# Rap1 GTPase-activating protein 2 (Rap1gap2), Mus musculus [Q5SVL6]

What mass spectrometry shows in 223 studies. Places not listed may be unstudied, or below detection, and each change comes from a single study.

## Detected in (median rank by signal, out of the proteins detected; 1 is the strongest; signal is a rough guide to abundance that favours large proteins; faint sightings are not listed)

- blood myeloid cells | #590 of 6000 (1 study)
- prefrontal cortex | #950 of 5600 (4 studies, 720 to 1100)
- small intestine | #1100 of 6900 (1 study)
- natural killer cells | #1000 of 4600 (1 study)
- lung neutrophils | #950 of 4000 (2 studies, 950 to 960)
- pancreatic islets | #1200 of 5700 (6 studies, 1000 to 1500)
- thalamus | #1700 of 8800 (1 study)
- striatum | #1400 of 5700 (7 studies, 860 to 1700)
- frontal cortex | #1400 of 5400 (2 studies, 1400 to 1500)
- nucleus accumbens | #1200 of 3600 (2 studies, 1100 to 1300)
- cerebral cortex | #1400 of 4800 (14 studies, middle half 1100 to 1800)
- forebrain excitatory neurons | #1400 of 4700 (1 study)
- bone marrow neutrophils | #1300 of 4000 (3 studies, 1200 to 1400)
- corpus callosum | #1500 of 5100 (2 studies, 1400 to 1600)
- midbrain | #1500 of 5100 (1 study)
- brain | #1500 of 5100 (43 studies, middle half 1300 to 1900)
- cerebellum | #1700 of 5700 (8 studies, middle half 1500 to 2000)
- gastric epithelial cells | #1500 of 4400 (1 study)
- cortex | #1500 of 4200 (3 studies, 1400 to 2500)
- γδT17 cells | #1800 of 6100 (1 study)
- peritoneal macrophages | #2000 of 6800 (1 study)
- saliva | #1200 of 2200 (1 study)
- hippocampus | #1700 of 4500 (35 studies, middle half 1500 to 2000)
- hypothalamus | #2000 of 6200 (6 studies, 1200 to 4000)
- peritoneal mast cells | #1800 of 4700 (1 study)
- kidney tubules | #2200 of 6600 (1 study)
- pancreas | #2300 of 7000 (3 studies, 290 to 2800)
- medial prefrontal cortex | #1300 of 2400 (1 study)
- olfactory bulb | #1700 of 3600 (3 studies, 1100 to 1800)
- colon epithelial cells | #2400 of 6800 (3 studies, 2400 to 2700)
- motor cortex | #1300 of 2100 (1 study)
- retina | #2400 of 6700 (4 studies, 1700 to 4200)
- lung adenocarcinoma cells | #2200 of 5500 (1 study)
- synovial fluid cells | #1700 of 3100 (1 study)
- triceps brachii muscle | #1400 of 2000 (1 study)
- ventral tegmental area | #1800 of 3200 (1 study)
- dentate gyrus | #2200 of 4700 (1 study)
- cultured hippocampal neurons | #2200 of 4400 (1 study)
- MIN6 cells | #2500 of 5600 (2 studies, 1600 to 3400)
- dorsal root ganglion | #3000 of 7900 (3 studies, 2700 to 3000)
- pancreatic epithelial cells | #2500 of 5400 (1 study)
- bone marrow monocytes | #2200 of 4100 (1 study)
- peritoneal exudate cells | #2400 of 4700 (1 study)
- Hoxb8-derived neutrophils | #2300 of 3900 (1 study)
- kidney | #3300 of 7900 (3 studies, 1600 to 4300)
- cortical neurons | #3100 of 6900 (3 studies, 3000 to 4700)
- heart left ventricle | #2700 of 5100 (2 studies, 2600 to 2700)
- submandibular gland | #2300 of 3600 (1 study)
- stomach | #3300 of 7400 (2 studies)
- mast cells | #3100 of 6600 (1 study)
- spinal cord | #2200 of 3400 (4 studies, 1900 to 2900)
- blood basophils | #2400 of 3700 (1 study)
- left ventricle | #3000 of 5100 (2 studies, 2900 to 3200)
- splenic red pulp macrophages | #3500 of 6400 (1 study)
- colon | #4300 of 9400 (2 studies, 3500 to 5000)
- circle of Willis | #2800 of 4000 (1 study)
- microglia | #3600 of 6800 (2 studies, 2200 to 5100)
- hippocampal neurons | #3800 of 7300 (2 studies, 3500 to 4100)
- primary neurons | #4300 of 9200 (1 study)
- right ventricle | #3200 of 5100 (1 study)
- spinal cord macrophages | #4200 of 8400 (1 study)
- spleen | #4200 of 8300 (3 studies, 2600 to 5500)
- neural retina | #3700 of 6200 (2 studies, 3700 to 3800)
- Paneth cells (Mus musculus with Salmonella enterica) | #3200 of 4600 (1 study)
- sciatic nerve | #3900 of 6700 (2 studies, 3000 to 4800)
- distal colon | #3800 of 6000 (1 study)
- colon epithelium (Mus musculus with Citrobacter rodentium) | #3900 of 6300 (1 study)
- liver | #5100 of 11000 (1 study)
- lung | #4100 of 6900 (2 studies, 2200 to 6100)
- proximal colon | #3900 of 5900 (1 study)
- left atrium | #3800 of 5500 (1 study)
- heart | #3900 of 5700 (6 studies, 2700 to 5000)
- forebrain | #4400 of 7600 (1 study)
- cardiac outflow tract | #4000 of 6200 (1 study)
- CD8+ T cells | #4300 of 6700 (1 study)
- forearm bone | #4200 of 6400 (1 study)
- large intestine | #4700 of 7300 (1 study)
- neuroblastoma tumor | #5000 of 8200 (2 studies, 3800 to 6300)
- thoracic aorta | #5000 of 7900 (1 study)
- intestinal epithelial cells | #4800 of 7300 (1 study)
- hippocampal graft (Homo sapiens with Mus musculus) | #5300 of 7600 (1 study)
- embryonic fibroblasts | #5900 of 9000 (1 study)

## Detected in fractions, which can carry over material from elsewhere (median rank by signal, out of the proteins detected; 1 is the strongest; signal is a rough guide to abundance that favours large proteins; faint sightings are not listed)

- cerebral cortex, cytosol | #1000 of 8200 (1 study)
- hippocampus, synaptosomes | #900 of 4900 (2 studies, 400 to 1400)
- brain, synaptoneurosomes | #980 of 4300 (1 study)
- cerebral cortex, synaptoneurosomes | #1400 of 8600 (1 study)
- hippocampus, cytosol | #1400 of 7800 (1 study)
- cerebral cortex, synaptosomes | #1500 of 6400 (2 studies, 1300 to 1700)
- striatum, synaptosomes | #1700 of 7800 (1 study)

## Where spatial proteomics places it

- nucleus (UniProt gives cytoplasm) | RAW264.7 cells

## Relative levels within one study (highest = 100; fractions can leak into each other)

- brain 100, kidney 22, liver 15
- brain 100, kidney 32, liver 22
- brain 100, stomach 48, heart 32, large intestine 26, down to kidney 16
- dorsal spinal cord 100, dorsal root ganglion 50, sciatic nerve 42

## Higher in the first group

- cytoplasmic fraction of bone marrow cells from INR leukemic mice co-cultured with bone marrow endothelial cells; Compound 27 Elovl1 inhibitor (5 days) vs vehicle: 1.8-fold (n=3)
- brain of C57BL/6J mice; 4 weeks vs 1 week of age: 2.3-fold (n=9)
- primary hepatocytes isolated from mouse liver, cultured; Lrrc58 siRNA A vs scramble siRNA: 4.7-fold (n=5)
- neutrophils differentiated from mouse Hoxb8 cells for 4 days vs mouse Hoxb8 cell-derived progenitors, before differentiation; day 4 neutrophils vs day 0 progenitors, control cells: quantified only in d4 control (n=3)
- neocortex lysate of CD-1 mice; P0 vs E17: 2.5-fold (n=3)
- spleen of C57BL/6J mice; 4 weeks vs 1 week of age: 1.8-fold (n=10)

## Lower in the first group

- membrane fraction of bone marrow cells from INR leukemic mice co-cultured with bone marrow endothelial cells; Compound 27 Elovl1 inhibitor (7 days) vs vehicle: 2.1-fold (n=3)
- Ly6C-high CD11b-low monocytes (homeostatic osteoclast precursors) sorted from bone marrow of mice; chronic inflammation vs control, in CD11b-low precursors: 1.9-fold (n=4)
- EpCAM+ colonic epithelial cells sorted from distal colon of C57BL/6 mice; wild-type C. rodentium-attached cells (6 dpi) vs uninfected: 2.2-fold (n=3)
- EpCAM+ colonic epithelial cells sorted from distal colon of C57BL/6 mice; CRM12 C. rodentium-attached cells (6 dpi) vs uninfected: 2.2-fold (n=3)
- 46C mouse embryonic stem cells; 2i + LIF medium vs serum + LIF medium: 2.1-fold (n=2)
- heart tissue of mice; heterozygous Chchd10 mutant knock-in vs wild type: 1.5-fold (n=4)
- intestinal epithelial cells isolated from the colon of mice; wild-type Citrobacter rodentium infection vs uninfected: 1.7-fold (n=2)
- CD11b-positive microglia isolated from cerebrum of mice; APP NL-G-F knock-in vs wild type, 12 months old: 1.5-fold (n=3)
- pancreas of mice; cerulein-induced acute pancreatitis vs sham: 1.7-fold (n=6)
- sciatic nerve of 4-week-old male mice; spared nerve injury vs sham surgery, 14 days after: 1.5-fold (n=6)
- triceps muscle of mice; exercise training vs sedentary: 2.8-fold (n=5)

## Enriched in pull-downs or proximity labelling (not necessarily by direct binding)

- streptavidin pull-downs from cortex of adult mice; Camk2a-TurboID neuron pull-down vs no-TurboID control pull-down: 2.9-fold (n=3)
- streptavidin pull-downs from L3-L5 dorsal root ganglia of adult mice fed biotin water; Advillin-Cre TurboID vs Cre-negative control, both given biotin water: 7.8-fold (n=8)
- streptavidin pull-downs from striatum of adult mice with APEX2 expressed in dopaminergic neurons; APEX2 labeling vs APEX2-negative control: quantified only in Str APEX2 (n=4)

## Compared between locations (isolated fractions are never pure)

- Mus musculus bone marrow monocytes; CD11b-high vs CD11b-low precursors, both from control mice: 2-fold higher (n=4)
- Mus musculus; brain capillary fraction vs whole brain lysate: quantified only in whole brain (n=4)
- Mus musculus; isolated brain endothelial cells vs full brain tissue: 14-fold lower (n=4)
- Mus musculus; cerebellum vs frontal cortex: 1.7-fold lower (n=8)
- Mus musculus; dorsal spinal cord vs dorsal root ganglia: 2-fold higher (n=6)
- Mus musculus; kidney vs brain: 4.6-fold lower (n=2)
- Mus musculus; kidney vs brain: 3.2-fold lower (n=2)
- Mus musculus nuclear extract; kidney vs liver, ZT7: quantified only in Kidney ZT7 (n=3)
- Mus musculus; liver vs brain: 6.5-fold lower (n=2)
- Mus musculus; liver vs brain: 4.5-fold lower (n=2)
- Mus musculus; pDC vs cDC2: 2.2-fold lower (n=4)
- heart tissue of mice; right atrium vs right ventricle: 2.2-fold lower (n=3)

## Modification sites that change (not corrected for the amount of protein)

- S26 phosphorylation (Q5SVL6): ULK1/ULK2 double knockout mouse embryonic fibroblasts; HBSS starvation (1 h) vs fed DMEM, in ULK1-re-expressing cells: 2.9-fold lower (n=5)
- S488 phosphorylation (Q5SVL6): ULK1/ULK2 double knockout mouse embryonic fibroblasts; HBSS starvation (1 h) vs fed DMEM, in ULK1-re-expressing cells: 2.4-fold lower (n=5)
- S488+S495 phosphorylation (Q5SVL6): cortex of 4-6 week-old mice; TrkC D240A;D242A knock-in vs wild type: 1.3-fold higher (n=4)
- S488+S495 phosphorylation (Q5SVL6): hippocampus of 4-week-old mice; TrkC D240A;D242A knock-in vs wild type: 1.4-fold higher (n=4)
- S525 phosphorylation (Q5SVL6): cultured hippocampal neurons from mouse embryos (DIV21); high KCl (56 mM, 5 min) vs low KCl (5.6 mM, 5 min): 1.3-fold lower (n=4)
- S525 phosphorylation (Q5SVL6): hippocampus of adult male C57BL/6N mice; pilocarpine-induced status epilepticus vs mock treatment, both 4 h after, diazepam given to both: 1.3-fold higher (n=4)
- S525 phosphorylation (Q5SVL6): isolated pancreatic islets of mice; norepinephrine (30 min) vs untreated: 1.5-fold higher (n=3)
- S539 phosphorylation (Q5SVL6): cultured hippocampal neurons from mouse embryos (DIV21); high KCl (56 mM, 5 min) vs low KCl (5.6 mM, 5 min): 2.3-fold lower (n=4)
- S539 phosphorylation (Q5SVL6): striatum of mice; low dose SKF vs vehicle: 2.1-fold higher (n=4)
- S555 phosphorylation (Q5SVL6): cultured hippocampal neurons from mouse embryos (DIV21); high KCl (56 mM, 5 min) vs low KCl (5.6 mM, 5 min): 1.8-fold higher (n=4)
- S580 phosphorylation (Q5SVL6): isolated pancreatic islets of mice; norepinephrine (30 min) vs untreated: 1.7-fold lower (n=3)
- S590 phosphorylation (Q5SVL6): mouse embryonic stem cells (E14TG2a) differentiated towards epiblast-like cells; 72 h of epiblast-like cell induction vs untreated: 3.3-fold lower (n=4)
- S590 and/or S594 phosphorylation (Q5SVL6): mouse Ba/F3 pro-B cells expressing JAK2; JAK2 V617F vs wild-type JAK2, both untreated: quantified only in V617F untreated (n=4)
- S594 phosphorylation (Q5SVL6): ULK1/ULK2 double knockout mouse embryonic fibroblasts; HBSS starvation (1 h) vs fed DMEM, in ULK1-re-expressing cells: 1.9-fold lower (n=5)
- S594 phosphorylation (Q5SVL6): mouse embryonic stem cells (E14TG2a) differentiated towards epiblast-like cells; 72 h of epiblast-like cell induction vs untreated: 4.7-fold lower (n=4)
- S682 phosphorylation (Q5SVL6): hippocampus of 4-week-old mice; TrkC D240A;D242A knock-in vs wild type: 1.6-fold higher (n=4)
- T574 phosphorylation (Q5SVL6): isolated pancreatic islets of mice; norepinephrine (30 min) vs untreated: 1.5-fold lower (n=3)
- Y66 phosphotyrosine (Q5SVL6): mouse NMuMG mammary epithelial cells stably expressing the indicated construct; Fgfr2 lacking exon 18 vs full-length Fgfr2: quantified only in Fgfr2-dE18 (n=3)